Title: F-box only protein 15 (Fbxo15), Mus musculus

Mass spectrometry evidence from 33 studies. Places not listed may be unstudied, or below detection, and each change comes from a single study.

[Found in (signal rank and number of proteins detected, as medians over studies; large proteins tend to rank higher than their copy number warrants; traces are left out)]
  morula	rank 410 of 2400 (4 studies, 340 to 920)
  8-cell embryo	rank 510 of 2400 (3 studies, 490 to 630)
  blastocyst	rank 600 of 3100 (4 studies, 440 to 1100)
  4-cell embryo	rank 1100 of 3300 (2 studies, 940 to 1400)
  embryonic stem cells	rank 2200 of 5000 (21 studies, middle half 1700 to 2400)
  gastruloids	rank 2500 of 5000 (1 study)
  pluripotent stem cells	rank 3000 of 7000 (1 study)
  late 2-cell embryo	rank 2600 of 5200 (2 studies, 2500 to 2800)
  CGR8 cells	rank 3700 of 6000 (1 study)

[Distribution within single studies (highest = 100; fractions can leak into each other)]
  morula 100, blastocyst 98, 4-cell embryo 10, 8-cell embryo 8
  morula 100, blastocyst 82, 8-cell embryo 80, 4-cell embryo 28, down to late 2-cell embryo 12

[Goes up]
  mouse oocytes and preimplantation embryos; 4-cell embryo vs late 2-cell embryo: 2.3-fold (n=3)
  mouse oocytes and preimplantation embryos; 8-cell embryo vs 4-cell embryo: 2.9-fold (n=3)
  blastocysts from C57BL/6J female x PWK/PhJ male mice, cultured in vitro from 8-cell embryos vs full-grown oocytes of C57BL/6J female mice; blastocyst vs full-grown oocyte: quantified only in Blastocyst (n=2)
  mouse CCE embryonic stem cells; wild-type LSD1 rescue vs Lsd1 knockout: 1.4-fold (n=4)
  mouse CCE embryonic stem cells; catalytic-mutant LSD1 (A540E/K662A) rescue vs Lsd1 knockout: 1.4-fold (n=4)
  mouse oocytes and preimplantation embryos; late 2-cell embryo vs late 1-cell embryo: quantified only in late 2-cell (n=3)
  mouse oocytes and pre-implantation embryos, zona pellucida removed; morula vs 8-cell embryo: 12-fold (n=2)
  sorted male germ cells from mouse testis; round spermatids vs late diplotene spermatocytes: 2.3-fold (n=3)
  sorted male germ cells from mouse testis; zygotene vs leptotene spermatocytes: quantified only in Zygotene (n=3)
  sorted male germ cells from mouse testis; early pachytene vs zygotene spermatocytes: 1.5-fold (n=3)

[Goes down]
  mouse embryonic stem cells (E14TG2a) differentiated towards epiblast-like cells; 24 h of epiblast-like cell induction vs untreated: 3-fold (n=4)
  mouse embryonic stem cells (E14TG2a) differentiated towards epiblast-like cells; 48 h of epiblast-like cell induction vs untreated: 18-fold (n=4)
  mouse embryonic stem cells (E14TG2a) differentiated towards epiblast-like cells; 72 h of epiblast-like cell induction vs untreated: 25-fold (n=4)
  mouse E14Tg2a embryonic stem cells; serum/LIF steady state vs 2iL ground state: 1.9-fold (n=3)
  mouse E14Tg2a embryonic stem cells; epiblast-like stem cells (72 h) vs 2iL ground state: 1.7-fold (n=3)
  epiblast-like cells differentiated for 48 h from mouse J1 embryonic stem cells vs naive mouse J1 embryonic stem cells cultured in 2i/LIF; epiblast-like cells (48 h differentiation) vs naive embryonic stem cells, both wild type: 21-fold (n=3)
  mouse embryonic stem cell-derived gastruloids; 48 h vs 0 h: 2.7-fold (n=3)
  mouse embryonic stem cell-derived gastruloids; 72 h vs 0 h: 4.9-fold (n=3)
  mouse embryonic stem cell-derived gastruloids; 120 h vs 0 h: 5.4-fold (n=3)
  mouse embryonic stem cell-derived gastruloids; 96 h vs 0 h: quantified only in 0 h (n=3)
  sorted male germ cells from mouse testis; early diplotene vs late pachytene spermatocytes: 2.4-fold (n=3)

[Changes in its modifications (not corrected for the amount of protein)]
  S99 phosphorylation (Q9QZN0): mouse embryonic stem cells (E14TG2a) differentiated towards epiblast-like cells; 24 h of epiblast-like cell induction vs untreated: 4.3-fold lower (n=4)
  S99 phosphorylation (Q9QZN0): mouse embryonic stem cells (E14TG2a) differentiated towards epiblast-like cells; 72 h of epiblast-like cell induction vs untreated: quantified only in 0 min (n=4)
  S99 phosphorylation (Q9QZN0): mouse embryonic stem cells grown in SILAC medium; etoposide (0.5 µM, 4 h) vs untreated: 1.5-fold lower (n=2)